**nero Deoxyhypusine hydroxylase, Drosophila melanogaster [Q9V9U4]**

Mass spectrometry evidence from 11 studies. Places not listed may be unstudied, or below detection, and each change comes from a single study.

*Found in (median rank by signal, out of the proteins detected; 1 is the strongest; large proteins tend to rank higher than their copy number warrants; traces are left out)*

- prepupa — rank 980 of 6900 (1 study)
- embryo — rank 700 of 1600 (1 study)
- S2R+ cells — rank 1300 of 4200 (1 study)
- preblastoderm embryo extract — rank 1000 of 2500 (1 study)
- larva — rank 1900 of 5100 (2 studies, 1600 to 2300)
- testis — rank 2200 of 5700 (1 study)
- midgut — rank 1500 of 2400 (1 study)
- whole body — rank 2800 of 4900 (2 studies, 1600 to 4000)

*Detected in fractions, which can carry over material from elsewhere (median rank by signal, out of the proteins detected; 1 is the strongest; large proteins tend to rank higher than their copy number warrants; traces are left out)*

- L2-4 cells, cytoplasm — rank 980 of 3300 (1 study)

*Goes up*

- P. entomophila infection (16 h) vs uninfected [dissected guts of adult female Drosophila melanogaster]: 2.2-fold (n=5)